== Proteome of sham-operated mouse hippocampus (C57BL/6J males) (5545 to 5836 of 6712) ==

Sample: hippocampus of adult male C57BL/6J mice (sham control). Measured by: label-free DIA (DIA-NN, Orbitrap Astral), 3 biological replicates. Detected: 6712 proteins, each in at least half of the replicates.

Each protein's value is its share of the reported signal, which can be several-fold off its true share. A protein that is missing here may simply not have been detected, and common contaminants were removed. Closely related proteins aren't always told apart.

Rank	Gene name	Name	Abundance (ppm)
5545	Gtf3c3	General transcription factor IIIC, polypeptide 3	7.4
5546	Ccser2	Serine-rich coiled-coil domain-containing protein 2	7.4
5547	Kctd13	BTB/POZ domain-containing adapter for CUL3-mediated RhoA degradation protein 1	7.4
5548	Gh1	Somatotropin	7.4
5549	Ggh	Gamma-glutamyl hydrolase	7.4
5550	Glipr2	Golgi-associated plant pathogenesis-related protein 1	7.4
5551	Klc4	Kinesin light chain 4	7.4
5552	Cyp4x1	Cytochrome P450 4X1	7.4
5553	Csmd1	CUB and sushi domain-containing protein 1	7.4
5554	Susd2	Sushi domain-containing protein 2	7.4
5555	Atg13	Autophagy-related protein 13	7.4
5556	Stx18	Syntaxin-18	7.4
5557	Camk2n1	Calcium/calmodulin-dependent protein kinase II inhibitor 1	7.4
5558	Cttnbp2nl	CTTNBP2 N-terminal-like protein	7.4
5559	Raver1	Ribonucleoprotein PTB-binding 1	7.4
5560	Smim8	Small integral membrane protein 8	7.4
5561	Impa2	Inositol monophosphatase 2	7.4
5562	Cdh6	Cadherin-6	7.4
5563	Tbr1	T-box brain protein 1	7.4
5564	Xpo4	Exportin-4	7.3
5565	Ppp4r2	Serine/threonine-protein phosphatase 4 regulatory subunit 2	7.3
5566	Galt	Galactose-1-phosphate uridylyltransferase	7.3
5567	Exosc4	Exosome complex component RRP41	7.3
5568	Ankle2	Ankyrin repeat and LEM domain-containing protein 2	7.3
5569	Ankrd13d	Ankyrin repeat domain-containing protein 13D	7.3
5570	Lbr	Delta(14)-sterol reductase LBR	7.3
5571	Xxylt1	Xyloside xylosyltransferase 1	7.3
5572	Dph7	Diphthine methyltransferase	7.3
5573	Dnph1	5-hydroxymethyl-dUMP N-hydrolase	7.3
5574	Gpatch11	G patch domain-containing protein 11	7.3
5575	Gab2	GRB2-associated-binding protein 2	7.3
5576	Col6a2	Collagen alpha-2(VI) chain	7.3
5577	Cpq	Carboxypeptidase Q	7.3
5578	Kcmf1	E3 ubiquitin-protein ligase KCMF1	7.3
5579	Ivns1abp	Influenza virus NS1A-binding protein homolog	7.3
5580	Nkain4	Sodium/potassium-transporting ATPase subunit beta-1-interacting protein 4	7.3
5581	Zc3h11a	Zinc finger CCCH domain-containing protein 11A	7.3
5582	Grip2	Glutamate receptor interacting protein 2	7.3
5583	Slitrk2	SLIT and NTRK-like protein 2	7.3
5584	Pik3r2	Phosphatidylinositol 3-kinase regulatory subunit beta	7.3
5585	Slc8a3	Sodium/calcium exchanger 3	7.3
5586	Terf2ip	Telomeric repeat-binding factor 2-interacting protein 1	7.3
5587	Tox4	TOX high mobility group box family member 4	7.3
5588	Fbxo38	F-box only protein 38	7.2
5589	Txlna	Alpha-taxilin	7.2
5590	Arg2	Arginase-2, mitochondrial	7.2
5591	Parn	Poly(A)-specific ribonuclease PARN	7.2
5592	Gnl3l	Guanine nucleotide-binding protein-like 3-like protein	7.2
5593	Arhgap33	Rho GTPase-activating protein 33	7.2
5594	Fig4	Polyphosphoinositide phosphatase	7.2
5595	Yif1b	Protein YIF1B	7.2
5596	Sybu	Syntabulin	7.2
5597	Lemd2	LEM domain-containing protein 2	7.2
5598	Rbfox2	RNA binding protein fox-1 homolog 2	7.2
5599	Naa30	N-alpha-acetyltransferase 30	7.2
5600	Slc7a6os	Probable RNA polymerase II nuclear localization protein SLC7A6OS	7.2
5601	Trrap	Transformation/transcription domain-associated protein	7.2
5602	Amot	Angiomotin	7.2
5603	Zfand1	AN1-type zinc finger protein 1	7.2
5604	Ctnna3	Catenin alpha-3	7.2
5605	Arhgef10	Rho guanine nucleotide exchange factor 10	7.2
5606	Gpr89	Golgi pH regulator	7.2
5607	Psmb8	Proteasome subunit beta type-8	7.2
5608	Ddrgk1	DDRGK domain-containing protein 1	7.2
5609	Atp9b	Probable phospholipid-transporting ATPase IIB	7.1
5610	Timm21	Mitochondrial import inner membrane translocase subunit Tim21	7.1
5611	Ifitm3	Interferon-induced transmembrane protein 3	7.1
5612	Paqr9	Membrane progesterone receptor epsilon	7.1
5613	Ppp1r10	Serine/threonine-protein phosphatase 1 regulatory subunit 10	7.1
5614	Tbl1x	F-box-like/WD repeat-containing protein TBL1X	7.1
5615	Xrcc5	X-ray repair cross-complementing protein 5	7.1
5616	Polr2g	DNA-directed RNA polymerase II subunit RPB7	7.1
5617	Col6a1	Collagen alpha-1(VI) chain	7.1
5618	Smarcal1	SWI/SNF-related matrix-associated actin-dependent regulator of chromatin subfamily A-like protein 1	7.1
5619	Nelfb	Negative elongation factor B	7.1
5620	Wdr59	GATOR2 complex protein WDR59	7.1
5621	Myof	Myoferlin	7.1
5622	Myorg	Myogenesis-regulating glycosidase	7.1
5623	Serpinf1	Pigment epithelium-derived factor	7.1
5624	C9orf72	Guanine nucleotide exchange factor C9orf72 homolog	7.1
5625	Srek1	Splicing regulatory glutamine/lysine-rich protein 1	7.1
5626	Ddr1	Epithelial discoidin domain-containing receptor 1	7.1
5627	Camta1	Calmodulin-binding transcription activator 1	7.1
5628	Cep104	Centrosomal protein of 104 kDa	7.1
5629	Strip2	Striatin-interacting proteins 2	7.1
5630	Inpp5k	Inositol polyphosphate 5-phosphatase K	7.1
5631	Mfn1	Mitofusin-1	7
5632	Grin2d	Glutamate receptor ionotropic, NMDA 2D	7
5633	D17h6s53e	Uncharacterized protein C6orf47 homolog	7
5634	Kcnj11	ATP-sensitive inward rectifier potassium channel 11	7
5635	Wdr73	Integrator complex assembly factor WDR73	7
5636	Mbd2	Methyl-CpG-binding domain protein 2	7
5637	Mapk4	Mitogen-activated protein kinase 4	7
5638	Man2b1	Lysosomal alpha-mannosidase	7
5639	Dcun1d5	DCN1-like protein 5	7
5640	Dcn	Decorin	7
5641	Qsox1	Sulfhydryl oxidase 1	7
5642	Chst2	Carbohydrate sulfotransferase 2	7
5643	Acvr1	Activin receptor type-1	7
5644	Nfkbib	NF-kappa-B inhibitor beta	7
5645	Rwdd2a	RWD domain-containing protein 2A	7
5646	Mindy2	Ubiquitin carboxyl-terminal hydrolase MINDY-2	7
5647	Smad2	Mothers against decapentaplegic homolog 2	7
5648	Nfkb2	Nuclear factor NF-kappa-B p100 subunit	7
5649	Pdcl	Phosducin-like protein	7
5650	Pdlim7	PDZ and LIM domain protein 7	7
5651	Camk1g	Calcium/calmodulin-dependent protein kinase type 1G	7
5652	Spryd3	SPRY domain containing 3	7
5653	Tcf4	Transcription factor 4	6.9
5654	F13a1	Coagulation factor XIII A chain	6.9
5655	Pank1	Pantothenate kinase 1	6.9
5656	Depdc5	GATOR1 complex protein DEPDC5	6.9
5657	Thoc6	THO complex subunit 6 homolog	6.9
5658	Gan	Gigaxonin	6.9
5659	Grwd1	Glutamate-rich WD repeat-containing protein 1	6.9
5660	Stx2	Syntaxin-2	6.9
5661	Tgs1	Trimethylguanosine synthase	6.9
5662	Setd1a	Histone-lysine N-methyltransferase SETD1A	6.9
5663	Ccdc134	Coiled-coil domain-containing protein 134	6.9
5664	Itga3	Integrin alpha-3	6.9
5665	Nucb2	Nucleobindin-2	6.9
5666	Cep41	Centrosomal protein of 41 kDa	6.9
5667	Znf532	Zinc finger protein 532	6.9
5668	Abl1	Tyrosine-protein kinase ABL1	6.9
5669	Foxj3	Forkhead box protein J3	6.9
5670	Hook1	Protein Hook homolog 1	6.9
5671	Thumpd3	tRNA (guanine(6)-N(2))-methyltransferase THUMP3	6.9
5672	Ap4m1	AP-4 complex subunit mu-1	6.9
5673	Ngb	Neuroglobin	6.9
5674	Tspyl5	Testis-specific Y-encoded-like protein 5	6.9
5675	A830018L16Rik	A830018L16Rik protein	6.8
5676	Heph	Hephaestin	6.8
5677	Tlcd4	TLC domain-containing protein 4	6.8
5678	Sin3a	Paired amphipathic helix protein Sin3a	6.8
5679	Usp48	Ubiquitin carboxyl-terminal hydrolase 48	6.8
5680	Slc25a16	Solute carrier family 25 member 16	6.8
5681	Samd4b	Sterile alpha motif domain containing 4B	6.8
5682	Zmym2	Zinc finger MYM-type protein 2	6.8
5683	Gstm4	Glutathione S-transferase Mu 4	6.8
5684	Fbxw5	F-box/WD repeat-containing protein 5	6.8
5685	Ccdc50	Coiled-coil domain-containing protein 50	6.8
5686	Rnf170	E3 ubiquitin-protein ligase RNF170	6.8
5687	Efhd1	EF-hand domain-containing protein D1	6.8
5688	Adam9	Disintegrin and metalloproteinase domain-containing protein 9	6.8
5689	Trmt11	tRNA (guanine(10)-N(2))-methyltransferase TRMT11	6.7
5690	Tlcd1	TLC domain-containing protein 1	6.7
5691	Fbxo4	F-box only protein 4	6.7
5692	Mtss1	Protein MTSS 1	6.7
5693	Zc3h4	Zinc finger CCCH domain-containing protein 4	6.7
5694	Ascc3	Activating signal cointegrator 1 complex subunit 3	6.7
5695	Rbm6	MKIAA4015 protein	6.7
5696	Cyp20a1	Cytochrome P450 20A1	6.7
5697	Smad3	Mothers against decapentaplegic homolog 3	6.7
5698	Dynlt1	Dynein light chain Tctex-type 1	6.7
5699	Plekha2	Pleckstrin homology domain-containing family A member 2	6.7
5700	Cobll1	Cordon-bleu protein-like 1	6.7
5701	Lipt1	Lipoyl amidotransferase LIPT1, mitochondrial	6.7
5702	Stom	Stomatin	6.7
5703	Cpne9	Copine-9	6.7
5704	Serhl	Serine hydrolase-like protein	6.7
5705	Rasip1	Ras-interacting protein 1	6.6
5706	Frg1	Protein FRG1	6.6
5707	Cnot6l	CCR4-NOT transcription complex subunit 6-like	6.6
5708	Abhd17c	Alpha/beta hydrolase domain-containing protein 17C	6.6
5709	Dscaml1	Cell adhesion molecule DSCAML1	6.6
5710	Ptpdc1	Protein tyrosine phosphatase domain-containing protein 1	6.6
5711	Yipf3	Protein YIPF3	6.6
5712	Nr2c2	Nuclear receptor subfamily 2 group C member 2	6.6
5713	Kcnj9	G protein-activated inward rectifier potassium channel 3	6.6
5714	Pold1	DNA polymerase delta catalytic subunit	6.6
5715	Erbb4	Receptor tyrosine-protein kinase erbB-4	6.6
5716	Pgm5	Phosphoglucomutase-like protein 5	6.6
5717	Ddx39a	ATP-dependent RNA helicase DDX39A	6.6
5718	Entpd5	Ectonucleoside triphosphate diphosphohydrolase 5	6.6
5719	Cdc34	Ubiquitin-conjugating enzyme E2 R1	6.6
5720	Otulin	Ubiquitin thioesterase otulin	6.6
5721	Grb14	Growth factor receptor-bound protein 14	6.6
5722	Frs2	Fibroblast growth factor receptor substrate 2	6.6
5723	Sipa1l2	Signal-induced proliferation-associated 1-like protein 2	6.6
5724	Dipk1b	Divergent protein kinase domain 1B	6.6
5725	Grk3	G protein-coupled receptor kinase 3	6.6
5726	Pxmp2	Peroxisomal membrane protein 2	6.6
5727	Parg	Poly(ADP-ribose) glycohydrolase	6.5
5728	Pxn	Paxillin	6.5
5729	Magee1	Melanoma-associated antigen E1	6.5
5730	Vps37b	Vacuolar protein sorting-associated protein 37B	6.5
5731	Anapc7	Anaphase-promoting complex subunit 7	6.5
5732	Serpinb8	Serpin B8	6.5
5733	Bbs4	BBSome complex member BBS4	6.5
5734	Phc3	Polyhomeotic-like protein 3	6.5
5735	Olfm3	Noelin-3	6.5
5736	Ranbp6	Ran-binding protein 6	6.5
5737	Isy1	Pre-mRNA-splicing factor ISY1 homolog	6.5
5738	Mkrn2	E3 ubiquitin-protein ligase makorin-2	6.5
5739	Fibcd1	Fibrinogen C domain-containing protein 1	6.5
5740	Stard3nl	STARD3 N-terminal-like protein	6.5
5741	Stn1	CST complex subunit STN1	6.5
5742	Apob	Apolipoprotein B-100	6.5
5743	Gas2	Growth arrest-specific protein 2	6.5
5744	Slitrk1	SLIT and NTRK-like protein 1	6.5
5745	Arhgap6	Rho GTPase-activating protein 6	6.5
5746	Carmil3	Capping protein, Arp2/3 and myosin-I linker protein 3	6.5
5747	Pld1	Phospholipase D1	6.5
5748	Rsf1	Remodeling and spacing factor 1	6.4
5749	Myo5b	Unconventional myosin-Vb	6.4
5750	Shf	SH2 domain-containing adapter protein F	6.4
5751	Phospho2	Pyridoxal phosphate phosphatase PHOSPHO2	6.4
5752	Fbxl4	F-box/LRR-repeat protein 4	6.4
5753	Fbxo10	F-box only protein 10	6.4
5754	Mturn	Maturin	6.4
5755	P4htm	Transmembrane prolyl 4-hydroxylase	6.4
5756	Ptprq	Phosphatidylinositol phosphatase PTPRQ	6.4
5757	Ints1	Integrator complex subunit 1	6.4
5758	Itga7	Integrin alpha-7	6.4
5759	Pds5a	Sister chromatid cohesion protein PDS5 homolog A	6.4
5760	Dpy19l3	Protein C-mannosyl-transferase DPY19L3	6.4
5761	Ccdc97	Coiled-coil domain-containing protein 97	6.4
5762	Smpdl3a	Cyclic GMP-AMP phosphodiesterase SMPDL3A	6.4
5763	Nptx2	Neuronal pentraxin-2	6.4
5764	Pcdhga10	Protocadherin gamma A10	6.4
5765	Pklr	Pyruvate kinase PKLR	6.4
5766	Cnn1	Calponin-1	6.4
5767	Ankrd50	Ankyrin repeat domain 50	6.4
5768	Flnc	Filamin-C	6.4
5769	Sypl1	Synaptophysin-like protein 1	6.4
5770	Rsl1d1	Ribosomal L1 domain-containing protein 1	6.4
5771	Klhl9	Kelch-like protein 9	6.4
5772	Gtf2b	Transcription initiation factor IIB	6.4
5773	Clcn7	H(+)/Cl(-) exchange transporter 7	6.4
5774	Znf148	Zinc finger protein 148	6.4
5775	Rgs8	Regulator of G-protein signaling 8	6.4
5776	Mnat1	CDK-activating kinase assembly factor MAT1	6.4
5777	Rmdn2	Regulator of microtubule dynamics protein 2	6.4
5778	Pan3	PAN2-PAN3 deadenylation complex subunit Pan3	6.3
5779	Ttc5	Tetratricopeptide repeat protein 5	6.3
5780	Nat2	Arylamine N-acetyltransferase 2	6.3
5781	Rbm12	RNA-binding protein 12	6.3
5782	Pcmtd2	Protein-L-isoaspartate O-methyltransferase domain-containing protein 2	6.3
5783	Prr12	Proline-rich protein 12	6.3
5784	Pus7	Pseudouridylate synthase 7 homolog	6.3
5785	Fars2	Phenylalanine--tRNA ligase, mitochondrial	6.3
5786	Dock2	Dedicator of cytokinesis protein 2	6.3
5787	Iap	IgE-binding protein	6.3
5788	Abcc8	ATP-binding cassette, sub-family C (CFTR/MRP), member 8	6.3
5789	Mettl16	RNA N(6)-adenosine-methyltransferase METTL16	6.3
5790	Hp	Haptoglobin	6.3
5791	Pon3	Serum paraoxonase/lactonase 3	6.3
5792	Pofut1	GDP-fucose protein O-fucosyltransferase 1	6.3
5793	Rrp9	U3 small nucleolar RNA-interacting protein 2	6.2
5794	Dis3	Exosome complex exonuclease RRP44	6.2
5795	Msh2	DNA mismatch repair protein Msh2	6.2
5796	Rtl8b	CAAX box 1 homolog A (Human)	6.2
5797	Sh2d3c	SH2 domain-containing protein 3C	6.2
5798	Gcc1	GRIP and coiled-coil domain-containing protein 1	6.2
5799	Bola3	BolA-like protein 3	6.2
5800	Cdh20	Cadherin-20	6.2
5801	Dhx57	Putative ATP-dependent RNA helicase DHX57	6.2
5802	Lyrm1	LYR motif-containing protein 1	6.2
5803	Enc1	Ectoderm-neural cortex protein 1	6.2
5804	Focad	Focadhesin	6.2
5805	Icmt	Protein-S-isoprenylcysteine O-methyltransferase	6.2
5806	Ube2d3	Ubiquitin-conjugating enzyme E2 D3	6.1
5807	Lingo3	Leucine-rich repeat and immunoglobulin-like domain-containing nogo receptor-interacting protein 3	6.1
5808	Cisd3	CDGSH iron-sulfur domain-containing protein 3, mitochondrial	6.1
5809	Gbp2	Guanylate-binding protein 2	6.1
5810	Slc25a40	Mitochondrial glutathione transporter SLC25A40	6.1
5811	Septin10	Septin-10	6.1
5812	Erf	ETS domain-containing transcription factor ERF	6.1
5813	Dohh	Deoxyhypusine hydroxylase	6.1
5814	Slain1	SLAIN motif-containing protein 1	6.1
5815	Patl1	Protein PAT1 homolog 1	6.1
5816	Kank3	KN motif and ankyrin repeat domain-containing protein 3	6.1
5817	Kank2	KN motif and ankyrin repeat domain-containing protein 2	6.1
5818	Rela	Transcription factor p65	6.1
5819	Bag4	BAG family molecular chaperone regulator 4	6.1
5820	Bud31	Protein BUD31 homolog	6.1
5821	Smarcd3	SWI/SNF-related matrix-associated actin-dependent regulator of chromatin subfamily D member 3	6.1
5822	B4galnt1	Beta-1,4 N-acetylgalactosaminyltransferase 1	6.1
5823	Sanbr	SANT and BTB domain regulator of class switch recombination	6.1
5824	Tmem192	Transmembrane protein 192	6.1
5825	Csmd3	CUB and sushi domain-containing protein 3	6.1
5826	Gatad2a	Transcriptional repressor p66 alpha	6.1
5827	Slc12a6	Solute carrier family 12 member 6	6.1
5828	Nr2f6	Nuclear receptor subfamily 2 group F member 6	6.1
5829	Dtd2	D-aminoacyl-tRNA deacylase 2	6.1
5830	Unc80	Protein unc-80 homolog	6.1
5831	Hcn3	Potassium/sodium hyperpolarization-activated cyclic nucleotide-gated channel 3	6.1
5832	Ganc	Neutral alpha-glucosidase C	6.1
5833	Birc2	Baculoviral IAP repeat-containing protein 2	6
5834	Kcnb2	Potassium voltage-gated channel subfamily B member 2	6
5835	Flrt1	Leucine-rich repeat transmembrane protein FLRT1	6
5836	Pex6	Peroxisomal ATPase PEX6	6